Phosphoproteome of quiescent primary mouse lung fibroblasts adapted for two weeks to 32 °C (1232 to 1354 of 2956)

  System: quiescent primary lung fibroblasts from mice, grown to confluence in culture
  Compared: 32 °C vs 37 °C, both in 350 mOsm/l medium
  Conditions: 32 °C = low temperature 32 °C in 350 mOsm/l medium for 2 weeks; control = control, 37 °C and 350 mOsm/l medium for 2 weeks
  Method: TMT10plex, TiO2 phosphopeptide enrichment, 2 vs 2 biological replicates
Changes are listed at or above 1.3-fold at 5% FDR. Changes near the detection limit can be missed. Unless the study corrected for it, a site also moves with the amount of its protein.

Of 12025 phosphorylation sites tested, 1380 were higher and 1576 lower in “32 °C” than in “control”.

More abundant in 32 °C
{"gene": "Aprt", "site": "S15", "accession": "P08030", "fold": "1.6×", "consistent replicates": "2/2", "q": 0.01}
{"gene": "Strn4", "site": "S53", "accession": "P58404", "fold": "1.6×", "consistent replicates": "2/2", "q": 0.03}
{"gene": "Luzp1", "site": "S668", "accession": "Q8R4U7", "fold": "1.6×", "consistent replicates": "2/2", "q": 0.01}
{"gene": "Rab5c", "site": "S205", "accession": "P35278", "fold": "1.6×", "consistent replicates": "2/2", "q": 0.03}
{"gene": "Cobll1", "site": "T1027", "accession": "Q3UMF0", "fold": "1.6×", "consistent replicates": "2/2", "q": 0.02}
{"gene": "Fam83h", "site": "S926", "accession": "Q148V8", "fold": "1.6×", "consistent replicates": "2/2", "q": 0.01}
{"gene": "Akt1", "site": "S129", "accession": "P31750", "fold": "1.6×", "consistent replicates": "2/2", "q": 0.02}
{"gene": "Lsr", "site": "S407", "accession": "Q99KG5", "fold": "1.6×", "consistent replicates": "2/2", "q": 0.02}
{"gene": "Nab1", "site": "S401", "accession": "Q61122", "fold": "1.6×", "consistent replicates": "2/2", "q": 0.02}
{"gene": "Chd3", "site": "S1419", "accession": "E9Q614", "fold": "1.6×", "consistent replicates": "2/2", "q": 0.04}
{"gene": "Nrip3", "site": "S156", "accession": "Q9JJR9", "fold": "1.6×", "consistent replicates": "2/2", "q": 0.05}
{"gene": "Ahdc1", "site": "S1060", "accession": "Q6PAL7", "fold": "1.6×", "consistent replicates": "2/2", "q": 0.01}
{"gene": "Retreg3", "site": "S260", "accession": "Q9CQV4", "fold": "1.6×", "consistent replicates": "2/2", "q": 0.02}
{"gene": "Ccdc97", "site": "S254", "accession": "Q9DBT3", "fold": "1.6×", "consistent replicates": "2/2", "q": 0.03}
{"gene": "Lzts2", "site": "S311", "accession": "Q91YU6", "fold": "1.6×", "consistent replicates": "2/2", "q": 0.01}
{"gene": "Shroom3", "site": "S212", "accession": "Q9QXN0", "fold": "1.6×", "consistent replicates": "2/2", "q": 0.01}
{"gene": "Mef2a", "site": "S98", "accession": "Q60929", "fold": "1.6×", "consistent replicates": "2/2", "q": 0.02}
{"gene": "Ppp1r12c", "site": "S647", "accession": "Q3UMT1", "fold": "1.6×", "consistent replicates": "2/2", "q": 0.01}
{"gene": "Sash1", "site": "S83", "accession": "P59808", "fold": "1.6×", "consistent replicates": "2/2", "q": 0.01}
{"gene": "Agap1", "site": "S663", "accession": "Q8BXK8", "fold": "1.6×", "consistent replicates": "2/2", "q": 0.02}
{"gene": "Ankzf1", "site": "S86", "accession": "Q80UU1", "fold": "1.6×", "consistent replicates": "2/2", "q": 0.01}
{"gene": "Mprip", "site": "S225", "accession": "P97434", "fold": "1.6×", "consistent replicates": "2/2", "q": 0.04}
{"gene": "Abcc5", "site": "S43", "accession": "Q9R1X5", "fold": "1.6×", "consistent replicates": "2/2", "q": 0.02}
{"gene": "Zfr2", "site": "S130", "accession": "Q3TN48", "fold": "1.6×", "consistent replicates": "2/2", "q": 0.04}
{"gene": "Uso1", "site": "S717", "accession": "Q9Z1Z0", "fold": "1.6×", "consistent replicates": "2/2", "q": 0.04}
{"gene": "Hivep2", "site": "S2043", "accession": "Q3UHF7", "fold": "1.6×", "consistent replicates": "2/2", "q": 0.04}
{"gene": "Ppp1r13l", "site": "S158", "accession": "Q5I1X5", "fold": "1.6×", "consistent replicates": "2/2", "q": 0.04}
{"gene": "Paf1", "site": "S394", "accession": "Q8K2T8", "fold": "1.6×", "consistent replicates": "2/2", "q": 0.02}
{"gene": "Trmt61a", "site": "S46", "accession": "Q80XC2", "fold": "1.6×", "consistent replicates": "2/2", "q": 0.01}
{"gene": "Caskin2", "site": "S923", "accession": "Q8VHK1", "fold": "1.6×", "consistent replicates": "2/2", "q": 0.03}
{"gene": "Parg", "site": "S135", "accession": "O88622", "fold": "1.6×", "consistent replicates": "2/2", "q": 0.01}
{"gene": "Ap3b1", "site": "S276", "accession": "Q9Z1T1", "fold": "1.6×", "consistent replicates": "2/2", "q": 0.01}
{"gene": "Plekho2", "site": "S403", "accession": "Q8K124", "fold": "1.6×", "consistent replicates": "2/2", "q": 0.02}
{"gene": "Prag1", "site": "S720", "accession": "Q571I4", "fold": "1.6×", "consistent replicates": "2/2", "q": 0.01}
{"gene": "Pxn", "site": "S303", "accession": "Q8VI36", "fold": "1.6×", "consistent replicates": "2/2", "q": 0.01}
{"gene": "Lsr", "site": "S436", "accession": "Q99KG5", "fold": "1.6×", "consistent replicates": "2/2", "q": 0.02}
{"gene": "Snx29", "site": "S815", "accession": "Q9D3S3", "fold": "1.6×", "consistent replicates": "2/2", "q": 0.03}
{"gene": "Ddx54", "site": "S38 and/or S40", "accession": "Q8K4L0", "fold": "1.6×", "consistent replicates": "2/2", "q": 0.02}
{"gene": "Etv6", "site": "S194", "accession": "P97360", "fold": "1.6×", "consistent replicates": "2/2", "q": 0.04}
{"gene": "Gatad2b", "site": "S335", "accession": "Q8VHR5", "fold": "1.6×", "consistent replicates": "2/2", "q": 0.01}
{"gene": "Ltbp4", "site": "S1556", "accession": "E9QPS5", "fold": "1.6×", "consistent replicates": "2/2", "q": 0.03}
{"gene": "Plec", "site": "S114", "accession": "Q9QXS1", "fold": "1.6×", "consistent replicates": "2/2", "q": 0.01}
{"gene": "Septin4", "site": "S325", "accession": "P28661", "fold": "1.6×", "consistent replicates": "2/2", "q": 0.02}
{"gene": "Pnpla6", "site": "S1319", "accession": "Q3TRM4", "fold": "1.6×", "consistent replicates": "2/2", "q": 0.02}
{"gene": "Mxra7", "site": "S94", "accession": "Q9CZH7", "fold": "1.6×", "consistent replicates": "2/2", "q": 0.03}
{"gene": "Chd4", "site": "S98", "accession": "Q6PDQ2", "fold": "1.6×", "consistent replicates": "2/2", "q": 0.01}
{"gene": "Shb", "site": "S18", "accession": "Q6PD21", "fold": "1.6×", "consistent replicates": "2/2", "q": 0.01}
{"gene": "Dpysl3", "site": "S522", "accession": "Q62188", "fold": "1.6×", "consistent replicates": "2/2", "q": 0.02}
{"gene": "Magi3", "site": "S237", "accession": "Q9EQJ9", "fold": "1.6×", "consistent replicates": "2/2", "q": 0.03}
{"gene": "Fam219b", "site": "S122 and/or S127", "accession": "Q14DQ1", "fold": "1.6×", "consistent replicates": "2/2", "q": 0.02}
{"gene": "E2f4", "site": "S381", "accession": "Q8R0K9", "fold": "1.6×", "consistent replicates": "2/2", "q": 0.03}
{"gene": "Hexim1", "site": "S249", "accession": "Q8R409", "fold": "1.6×", "consistent replicates": "2/2", "q": 0.02}
{"gene": "Cln3", "site": "S21", "accession": "Q61124", "fold": "1.6×", "consistent replicates": "2/2", "q": 0.03}
{"gene": "Lrch3", "site": "S415", "accession": "Q8BVU0", "fold": "1.6×", "consistent replicates": "2/2", "q": 0.03}
{"gene": "Luzp1", "site": "S660", "accession": "Q8R4U7", "fold": "1.6×", "consistent replicates": "2/2", "q": 0.01}
{"gene": "Hnrnpd", "site": "S83", "accession": "Q60668", "fold": "1.6×", "consistent replicates": "2/2", "q": 0.02}
{"gene": "Man2a1", "site": "S82", "accession": "P27046", "fold": "1.6×", "consistent replicates": "2/2", "q": 0.04}
{"gene": "Pom121", "site": "S413", "accession": "Q8K3Z9", "fold": "1.6×", "consistent replicates": "2/2", "q": 0.02}
{"gene": "Serinc1", "site": "S364", "accession": "Q9QZI8", "fold": "1.6×", "consistent replicates": "2/2", "q": 0.02}
{"gene": "Syde1", "site": "S231 and/or S244", "accession": "Q9DBZ9", "fold": "1.6×", "consistent replicates": "2/2", "q": 0.02}
{"gene": "Epn3", "site": "S175", "accession": "Q91W69", "fold": "1.6×", "consistent replicates": "2/2", "q": 0.03}
{"gene": "Nfix", "site": "S301", "accession": "P70257", "fold": "1.6×", "consistent replicates": "2/2", "q": 0.01}

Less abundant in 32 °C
{"gene": "Dync1li2", "site": "S391", "accession": "Q6PDL0", "fold": "1.8×", "consistent replicates": "2/2", "q": 0.04}
{"gene": "Sik3", "site": "T469", "accession": "Q6P4S6", "fold": "1.8×", "consistent replicates": "2/2", "q": 0.04}
{"gene": "Rai14", "site": "S293", "accession": "Q9EP71", "fold": "1.8×", "consistent replicates": "2/2", "q": 0.02}
{"gene": "Fgd3", "site": "S543", "accession": "O88842", "fold": "1.8×", "consistent replicates": "2/2", "q": 0.01}
{"gene": "Kmt2d", "site": "S2597", "accession": "Q6PDK2", "fold": "1.8×", "consistent replicates": "2/2", "q": 0.009}
{"gene": "Mast4", "site": "T2551", "accession": "Q811L6", "fold": "1.8×", "consistent replicates": "2/2", "q": 0.02}
{"gene": "Sec16a", "site": "S1239", "accession": "E9QAT4", "fold": "1.8×", "consistent replicates": "2/2", "q": 0.02}
{"gene": "Pabir1", "site": "S264", "accession": "Q9DB52", "fold": "1.8×", "consistent replicates": "2/2", "q": 0.01}
{"gene": "Hacd3", "site": "S114", "accession": "Q8K2C9", "fold": "1.8×", "consistent replicates": "2/2", "q": 0.05}
{"gene": "Dcps", "site": "S100", "accession": "Q9DAR7", "fold": "1.8×", "consistent replicates": "2/2", "q": 0.01}
{"gene": "Iscu", "site": "S30", "accession": "Q9D7P6", "fold": "1.8×", "consistent replicates": "2/2", "q": 0.05}
{"gene": "5031439G07Rik", "site": "S30", "accession": "B1APX2", "fold": "1.8×", "consistent replicates": "2/2", "q": 0.02}
{"gene": "Gng12", "site": "S10", "accession": "Q9DAS9", "fold": "1.8×", "consistent replicates": "2/2", "q": 0.02}
{"gene": "Aldh1l2", "site": "T213", "accession": "Q8K009", "fold": "1.8×", "consistent replicates": "2/2", "q": 0.009}
{"gene": "Rbmxl1", "site": "S58", "accession": "Q91VM5", "fold": "1.8×", "consistent replicates": "2/2", "q": 0.01}
{"gene": "Apex1", "site": "S18", "accession": "P28352", "fold": "1.8×", "consistent replicates": "2/2", "q": 0.04}
{"gene": "Des", "site": "S343", "accession": "P31001", "fold": "1.8×", "consistent replicates": "2/2", "q": 0.02}
{"gene": "8030462N17Rik", "site": "T149", "accession": "Q0VAW6", "fold": "1.8×", "consistent replicates": "2/2", "q": 0.02}
{"gene": "U2af1", "site": "S61", "accession": "Q9D883", "fold": "1.8×", "consistent replicates": "2/2", "q": 0.02}
{"gene": "Lmod1", "site": "S12", "accession": "Q8BVA4", "fold": "1.8×", "consistent replicates": "2/2", "q": 0.05}
{"gene": "Ik", "site": "S402", "accession": "Q9Z1M8", "fold": "1.8×", "consistent replicates": "2/2", "q": 0.01}
{"gene": "Tppp", "site": "T15 and/or S19", "accession": "Q7TQD2", "fold": "1.8×", "consistent replicates": "2/2", "q": 0.02}
{"gene": "Mki67", "site": "S337", "accession": "E9PVX6", "fold": "1.8×", "consistent replicates": "2/2", "q": 0.02}
{"gene": "Myo1c", "site": "S815", "accession": "Q9WTI7", "fold": "1.8×", "consistent replicates": "2/2", "q": 0.05}
{"gene": "Apbb2", "site": "S409", "accession": "Q9DBR4", "fold": "1.8×", "consistent replicates": "2/2", "q": 0.01}
{"gene": "Tpx2", "site": "T113", "accession": "A2APB8", "fold": "1.8×", "consistent replicates": "2/2", "q": 0.04}
{"gene": "Triobp", "site": "S327", "accession": "Q99KW3", "fold": "1.8×", "consistent replicates": "2/2", "q": 0.02}
{"gene": "Lrrk2", "site": "S973", "accession": "Q5S006", "fold": "1.8×", "consistent replicates": "2/2", "q": 0.03}
{"gene": "Zmynd8", "site": "S553", "accession": "A2A484", "fold": "1.8×", "consistent replicates": "2/2", "q": 0.009}
{"gene": "Tpi1", "site": "S204", "accession": "P17751", "fold": "1.8×", "consistent replicates": "2/2", "q": 0.02}
{"gene": "Ubap2", "site": "S254", "accession": "Q91VX2", "fold": "1.8×", "consistent replicates": "2/2", "q": 0.03}
{"gene": "Snd1", "site": "S909", "accession": "Q78PY7", "fold": "1.8×", "consistent replicates": "2/2", "q": 0.03}
{"gene": "Wrnip1", "site": "S75", "accession": "Q91XU0", "fold": "1.8×", "consistent replicates": "2/2", "q": 0.02}
{"gene": "Csnk1d", "site": "S331", "accession": "Q9DC28", "fold": "1.8×", "consistent replicates": "2/2", "q": 0.02}
{"gene": "Vps37d", "site": "S15", "accession": "Q810I0", "fold": "1.8×", "consistent replicates": "2/2", "q": 0.04}
{"gene": "Rai1", "site": "S1116", "accession": "Q61818", "fold": "1.8×", "consistent replicates": "2/2", "q": 0.01}
{"gene": "Dbnl", "site": "S291", "accession": "Q62418", "fold": "1.8×", "consistent replicates": "2/2", "q": 0.02}
{"gene": "Wiz", "site": "S1029", "accession": "O88286", "fold": "1.8×", "consistent replicates": "2/2", "q": 0.02}
{"gene": "Champ1", "site": "S532", "accession": "A0A140T8S5", "fold": "1.8×", "consistent replicates": "2/2", "q": 0.009}
{"gene": "Fam98a", "site": "S258", "accession": "Q3TJZ6", "fold": "1.8×", "consistent replicates": "2/2", "q": 0.03}
{"gene": "Larp1", "site": "T1048", "accession": "Q6ZQ58", "fold": "1.8×", "consistent replicates": "2/2", "q": 0.02}
{"gene": "Synrg", "site": "S744", "accession": "Q5SV85", "fold": "1.8×", "consistent replicates": "2/2", "q": 0.008}
{"gene": "Dkc1", "site": "S481", "accession": "Q9ESX5", "fold": "1.8×", "consistent replicates": "2/2", "q": 0.02}
{"gene": "Palld", "site": "S1377", "accession": "Q9ET54", "fold": "1.8×", "consistent replicates": "2/2", "q": 0.03}
{"gene": "Slc38a1", "site": "S52", "accession": "Q8K2P7", "fold": "1.8×", "consistent replicates": "2/2", "q": 0.02}
{"gene": "Phf2", "site": "S622", "accession": "Q9WTU0", "fold": "1.8×", "consistent replicates": "2/2", "q": 0.03}
{"gene": "Ankle2", "site": "S820", "accession": "Q6P1H6", "fold": "1.8×", "consistent replicates": "2/2", "q": 0.01}
{"gene": "Cbl", "site": "S667", "accession": "P22682", "fold": "1.8×", "consistent replicates": "2/2", "q": 0.01}
{"gene": "Mapk8ip3", "site": "S594", "accession": "K3W4S4", "fold": "1.8×", "consistent replicates": "2/2", "q": 0.02}
{"gene": "Bbx", "site": "S242", "accession": "Q8VBW5", "fold": "1.8×", "consistent replicates": "2/2", "q": 0.01}
{"gene": "Prrc2a", "site": "T799 and/or S808", "accession": "Q7TSC1", "fold": "1.8×", "consistent replicates": "2/2", "q": 0.01}
{"gene": "Ogfod1", "site": "S400", "accession": "Q3U0K8", "fold": "1.8×", "consistent replicates": "2/2", "q": 0.02}
{"gene": "Phactr4", "site": "S152", "accession": "Q501J7", "fold": "1.8×", "consistent replicates": "2/2", "q": 0.01}
{"gene": "Nsfl1c", "site": "S176", "accession": "Q9CZ44", "fold": "1.8×", "consistent replicates": "2/2", "q": 0.02}
{"gene": "Phip", "site": "S1449", "accession": "Q8VDD9", "fold": "1.8×", "consistent replicates": "2/2", "q": 0.02}
{"gene": "Rpl30", "site": "S13", "accession": "P62889", "fold": "1.8×", "consistent replicates": "2/2", "q": 0.02}
{"gene": "Ptpn13", "site": "S1456", "accession": "Q64512", "fold": "1.8×", "consistent replicates": "2/2", "q": 0.01}
{"gene": "Parva", "site": "T3", "accession": "Q9EPC1", "fold": "1.8×", "consistent replicates": "2/2", "q": 0.009}
{"gene": "Cald1", "site": "T705", "accession": "E9QA15", "fold": "1.8×", "consistent replicates": "2/2", "q": 0.03}
{"gene": "Nup188", "site": "S1727", "accession": "Q6ZQH8", "fold": "1.8×", "consistent replicates": "2/2", "q": 0.009}
{"gene": "EG433182", "site": "S419", "accession": "Q5FW97", "fold": "1.8×", "consistent replicates": "2/2", "q": 0.02}